Excitatory amino acid transporter 1 (Slc1a3), Mus musculus

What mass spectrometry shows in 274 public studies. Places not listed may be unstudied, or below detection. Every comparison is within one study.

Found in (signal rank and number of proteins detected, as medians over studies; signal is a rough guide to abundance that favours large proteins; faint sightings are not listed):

hippocampal slice culture: rank 41 of 1800 (1 study)
cerebellum: rank 76 of 3400 (13 studies, middle half 65 to 150)
hippocampal neurons: rank 130 of 8000 (1 study)
dentate gyrus granule cell layer: rank 88 of 3700 (1 study)
corpus callosum: rank 110 of 5100 (2 studies, 100 to 110)
suprachiasmatic nucleus: rank 62 of 1500 (1 study)
hippocampal CA pyramidal cell layer: rank 110 of 3800 (1 study)
medial prefrontal cortex: rank 100 of 2400 (1 study)
medial forebrain bundle: rank 83 of 1500 (1 study)
mixed forebrain culture: rank 120 of 3300 (1 study)
brainstem: rank 170 of 5000 (2 studies, 160 to 180)
ventral mesencephalon: rank 94 of 1500 (1 study)
caudate putamen: rank 100 of 1500 (1 study)
neural retina: rank 220 of 6200 (2 studies, 130 to 310)
astrocytes: rank 230 of 6800 (2 studies, 180 to 280)
circle of Willis: rank 200 of 4000 (1 study)
brain: rank 220 of 4400 (45 studies, middle half 120 to 480)
thalamus: rank 240 of 5200 (2 studies, 140 to 340)
hypothalamus: rank 220 of 3900 (9 studies, middle half 88 to 450)
Purkinje cells: rank 180 of 2600 (1 study)
cortical cultures: rank 240 of 4200 (1 study)
cortico-hippocampal neurons: rank 230 of 3800 (1 study)
hippocampus: rank 250 of 4100 (48 studies, middle half 140 to 530)
cerebral cortex: rank 270 of 4400 (16 studies, middle half 160 to 520)
cortical GFP-negative cells: rank 260 of 3900 (2 studies, 180 to 330)
cortex: rank 210 of 2500 (5 studies, 130 to 350)
olfactory bulb: rank 300 of 3600 (3 studies, 170 to 490)
prefrontal cortex: rank 370 of 5600 (4 studies, 230 to 450)
striatum: rank 350 of 4700 (11 studies, middle half 260 to 590)
nucleus accumbens: rank 210 of 1700 (4 studies, 74 to 730)
cerebral microvessels: rank 250 of 2300 (1 study)
frontal cortex: rank 360 of 4200 (3 studies, 290 to 490)
retina: rank 310 of 3000 (16 studies, middle half 170 to 520)
cortical cultures (Mus musculus with Human alphaherpesvirus 1): rank 450 of 4100 (1 study)
somatosensory cortex: rank 110 of 250 (1 study)
hippocampal graft (Homo sapiens with Mus musculus): rank 640 of 7600 (1 study)
motor cortex: rank 360 of 2100 (1 study)
brain endothelial cells: rank 610 of 4900 (4 studies, 370 to 840)
ventral tegmental area: rank 540 of 3200 (1 study)
cortical neurons: rank 700 of 4900 (7 studies, 94 to 2400)
primary neurons: rank 770 of 5000 (2 studies, 320 to 1200)
forebrain: rank 750 of 4700 (2 studies, 400 to 1100)
dentate gyrus: rank 800 of 3800 (2 studies, 87 to 1500)
cortical astrocytes: rank 1100 of 6500 (1 study)
cortical neurons (Mus musculus with West Nile virus): rank 1000 of 4800 (1 study)
neural progenitor cells: rank 540 of 1100 (1 study)
spinal cord: rank 1000 of 3300 (5 studies, 240 to 1400)
spinal cord stem cell cultures: rank 1300 of 4900 (1 study)
gonadal adipose tissue: rank 1500 of 6400 (1 study)
subcutaneous adipose tissue: rank 1900 of 8700 (1 study)
cultured hippocampal neurons: rank 1400 of 4400 (1 study)
subcutaneous white adipose tissue: rank 1700 of 6100 (3 studies, 1200 to 3500)
visceral adipose tissue: rank 2200 of 8700 (1 study)
forebrain excitatory neurons: rank 1600 of 4700 (1 study)
embryonic cerebral cortex: rank 1900 of 6200 (2 studies, 1100 to 2800)
brown adipose tissue: rank 1800 of 4500 (8 studies, middle half 1500 to 2000)
microglia: rank 2400 of 6700 (6 studies, 1800 to 2900)
neural stem cells: rank 2500 of 6500 (2 studies, 890 to 4200)
midbrain: rank 2300 of 5100 (1 study)
epididymal white adipose tissue: rank 2800 of 6700 (2 studies, 1500 to 4100)
dorsal root ganglion: rank 3300 of 8800 (2 studies, 3200 to 3300)
fibroblasts: rank 2600 of 4800 (1 study)
spinal cord neural stem cells: rank 2800 of 5400 (1 study)
embryo head: rank 3500 of 7400 (1 study)
tenocytes: rank 3200 of 6200 (1 study)
E0771 cells: rank 3300 of 6000 (1 study)
lung: rank 4100 of 8000 (2 studies, 3400 to 4700)
spinal cord macrophages: rank 4300 of 8400 (1 study)
splenic red pulp macrophages: rank 3900 of 6400 (1 study)
gonadal white adipocytes: rank 4400 of 7600 (1 study)
testis: rank 4800 of 7200 (1 study)
NIH-3T3 cells: rank 4700 of 6800 (1 study)

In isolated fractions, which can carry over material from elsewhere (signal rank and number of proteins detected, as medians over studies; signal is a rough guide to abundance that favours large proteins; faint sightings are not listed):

cerebellum, synaptic membranes: rank 17 of 3000 (1 study)
cortical neurons, membranes: rank 36 of 1900 (1 study)
brain, extracellular vesicles: rank 40 of 1700 (4 studies, 29 to 180)
cerebral cortex, synaptosomes: rank 80 of 6400 (2 studies, 56 to 100)
retina, membranes: rank 52 of 2600 (2 studies, 22 to 82)
cerebral cortex, cytosol: rank 97 of 8200 (1 study)
brain, membranes: rank 72 of 3900 (3 studies, 43 to 74)
brain, amyloid plaques: rank 33 of 610 (1 study)
hippocampus, cytosol: rank 130 of 7800 (1 study)
hippocampus, synaptic membranes: rank 83 of 2900 (1 study)
forebrain, integral membranes: rank 69 of 1900 (1 study)
brain, synaptic vesicles: rank 90 of 3100 (1 study)
hippocampus, synaptosomes: rank 110 of 3900 (6 studies, 45 to 260)
brain, synaptosomes: rank 78 of 1800 (1 study)
striatum, synaptic membranes: rank 100 of 2700 (2 studies, 97 to 100)
brain, mitochondria: rank 100 of 2400 (3 studies, 62 to 310)
brain microvessels, microvascular fragments: rank 210 of 9100 (1 study)
prefrontal cortex, synaptic membranes: rank 120 of 3100 (1 study)
striatum, synaptosomes: rank 160 of 4300 (2 studies, 32 to 280)
hippocampus, P2 membrane fraction: rank 130 of 2900 (1 study)
cerebral cortex, synaptoneurosomes: rank 210 of 5500 (2 studies, 190 to 220)
hippocampus, FACS-sorted mossy fiber synaptosomes: rank 150 of 2400 (1 study)
retina outer nuclear layer, outer nuclear layer: rank 180 of 3200 (1 study)
hippocampus, autophagic vesicles: rank 130 of 1800 (1 study)
brain and spinal cord, myelin: rank 230 of 4400 (1 study)
cerebral cortex, synaptic membranes: rank 130 of 1100 (1 study)
synaptosomes: rank 210 of 2300 (2 studies, 170 to 260)
brain, synaptoneurosomes: rank 290 of 4300 (1 study)
inferior colliculus, synaptosome-enriched P2 fraction: rank 310 of 4700 (1 study)
striatum synaptosomes, synaptosomes: rank 270 of 2500 (1 study)
brain, peptide fraction (molecular weight cut-off filtrate): rank 130 of 630 (1 study)
frontal cortex, synaptosomes: rank 310 of 3000 (1 study)
M1 myeloid leukemia cells, cell surface: rank 220 of 990 (1 study)
cortical cultures, culture medium (Mus musculus with Human alphaherpesvirus 1): rank 400 of 2600 (1 study)
striatum, extracellular vesicles: rank 220 of 790 (1 study)
brain, myelin: rank 350 of 1600 (1 study)
cerebellar neurons, axons: rank 300 of 1100 (1 study)
retina photoreceptor segments, photoreceptor segments: rank 820 of 3000 (1 study)

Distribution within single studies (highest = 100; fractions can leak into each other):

cerebellum 100, telencephalon 20, liver 10, skeletal muscle 9, down to heart 6
brain 100, liver 11, kidney 10
microglia 100, cultured microglia 3
cerebellum 100, hippocampus 59, cerebral cortex 45
brain 100, liver 8, kidney 6
brain 100, subcutaneous white adipose tissue 8, gonadal adipose tissue 6, lung 1, down to stomach 1
dorsal spinal cord 100, dorsal root ganglion 13, sciatic nerve 4, paw skin 4
fractions of neural stem cells: nucleus 100, whole 60, cytosol 27
cerebellum 100, septum 63, hippocampus 52, olfactory bulb 52, down to tectum 35

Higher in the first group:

laser-microdissected brain tissue regions of mice | amyloid plaques of APPPS1-21 mice vs regions of non-transgenic littermates | 1.8-fold (n=6)
brain of C57BL/6J mice | 4 weeks vs 1 week of age | 3-fold (n=9)
C2C12 mouse myoblast cells | Zbed6 knockout vs wild type | 7.5-fold
TRF2ts Trf2-/-;p53-/- mouse embryonic fibroblasts | LB100 vs control shRNA without drug, both after 3 h telomere uncapping at 37 °C | 1.5-fold (n=3)
mouse embryonic stem cells (E14TG2a) differentiated towards epiblast-like cells | 48 h of epiblast-like cell induction vs untreated | quantified only in 48 h (n=4)
mouse embryonic stem cells (E14TG2a) differentiated towards epiblast-like cells | 72 h of epiblast-like cell induction vs untreated | quantified only in 72 h (n=4)
neocortex lysate of CD-1 mice | E15.5 vs E14 | 2.7-fold (n=3)
neocortex lysate of CD-1 mice | P0 vs E17 | 2.6-fold (n=3)
spleen of C57BL/6J mice | 4 weeks vs 1 week of age | quantified only in 4 weeks (n=10)

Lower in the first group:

brown adipose tissue of adult mice | germline Ucp1 knockout vs wild type | 1.4-fold (n=8)
brown adipose tissue of adult male C57BL/6J mice | diet-induced obesity (high-fat diet) vs normal chow control | 2.6-fold (n=6)
brown adipose tissue of mice | Emc3 knockout vs floxed control | 2.7-fold (n=3)
medium conditioned for 24 h by gonadal white adipose tissue adipocytes from high-fat-diet-fed mice | medium from Atg7 knockout adipocytes vs medium from wild type adipocytes, both on high-fat diet | 2.8-fold (n=4)
organotypic hippocampal slice cultures from C57BL/6 mouse pups | Sindbis-eGFP vector (72 h) vs PBS injection | 1.6-fold (n=6)
subcutaneous white adipose tissue of male C57BL/6J mice | cold (5 °C) vs thermoneutral (30 °C), 3 weeks | 1.9-fold (n=5)
visceral white adipose tissue of adult male C57BL/6 mice | high-fat diet vs control diet | 4.3-fold (n=6)
visceral white adipose tissue of adult male C57BL/6 mice | high-fat diet in low responders vs control diet | 2.5-fold (n=6)

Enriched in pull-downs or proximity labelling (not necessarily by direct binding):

streptavidin pull-downs of biotinylated proteins from mouse cortical neurons | PSD95 turboID vs cytosolic turboID | 2.7-fold (n=2)
streptavidin pull-downs of biotinylated proteins from mouse cortical neurons | Homer1 turboID vs cytosolic turboID | 2.4-fold (n=2)
streptavidin pull-downs from cortex of adult mice | Aldh1l1-TurboID astrocyte pull-down vs no-TurboID control pull-down | 12-fold (n=5)
anti-DDX41 or IgG immunoprecipitates from mouse retina | anti-DDX41 pull-down from wild-type vs IgG control pull-down | 2.2-fold (n=4)

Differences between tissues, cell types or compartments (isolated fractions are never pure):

Mus musculus | brain capillary fraction vs whole brain lysate | 1.6-fold lower (n=4)
Mus musculus | isolated brain endothelial cells vs full brain tissue | 4.3-fold lower (n=4)
Mus musculus | cerebellum vs frontal cortex | 2-fold higher (n=8)
Mus musculus | GFP-positive interneurons vs GFP-negative cells, both from sham mice | 4.2-fold lower (n=6)
Mus musculus | GFP-positive interneurons vs GFP-negative cells, both sham | 2.7-fold lower (n=6)
Mus musculus | dorsal spinal cord vs dorsal root ganglia | 7.8-fold higher (n=6)
Mus musculus | kidney vs brain | 9.8-fold lower (n=2)
Mus musculus | kidney vs brain | 16-fold lower (n=2)
Mus musculus | liver vs brain | 9-fold lower (n=2)
Mus musculus | liver vs brain | 13-fold lower (n=2)
mouse neural stem cells | nucleus vs whole cell input | 1.7-fold higher (n=4)
mouse neural stem cells | nucleus vs cytosol | 3.3-fold higher (n=4)
Mus musculus | outer nuclear layer vs photoreceptor segments, in control mice | 7-fold higher (n=6)
Mus musculus | telencephalon vs cerebellum | 5-fold lower (n=4)

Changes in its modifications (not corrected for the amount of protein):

S4 phosphorylation (P56564): mouse 3T3-L1 adipocytes differentiated in culture | dexamethasone vs untreated, both insulin-stimulated | 2.5-fold higher (n=4)
S512 phosphorylation (P56564): mouse 3T3-L1 adipocytes differentiated in culture | chronic insulin vs untreated, both insulin-stimulated | 2.5-fold lower (n=4)
S512 phosphorylation (P56564): mouse 3T3-L1 adipocytes differentiated in culture | dexamethasone vs untreated, both insulin-stimulated | 2.5-fold higher (n=4)
S512 phosphorylation (P56564): mouse 3T3-L1 adipocytes differentiated in culture | chronic insulin vs untreated, both unstimulated | 2.7-fold lower (n=4)
S512 phosphorylation (P56564): ULK1/ULK2 double knockout mouse embryonic fibroblasts | HBSS starvation (1 h) vs fed DMEM, in ULK1-re-expressing cells | 2.1-fold lower (n=5)
Y523 phosphorylation (P56564): 3T3-L1 adipocytes differentiated in culture from fibroblasts | insulin stimulation vs no insulin, both untreated | quantified only in control insulin (n=4)
Y523 phosphorylation (P56564): mouse 3T3-L1 adipocytes differentiated in culture | insulin (100 nM, 10 min) vs no insulin, in dexamethasone-treated cells | 6.8-fold higher (n=4)
Y523 phosphorylation (P56564): mouse 3T3-L1 adipocytes differentiated in culture | chronic insulin vs untreated, both insulin-stimulated | 2.6-fold lower (n=4)
Y523 phosphorylation (P56564): mouse 3T3-L1 adipocytes differentiated in culture | dexamethasone vs untreated, both insulin-stimulated | 1.7-fold higher (n=4)
Y523 phosphorylation (P56564): mouse 3T3-L1 adipocytes differentiated in culture | TNF vs untreated, both insulin-stimulated | 1.9-fold lower (n=4)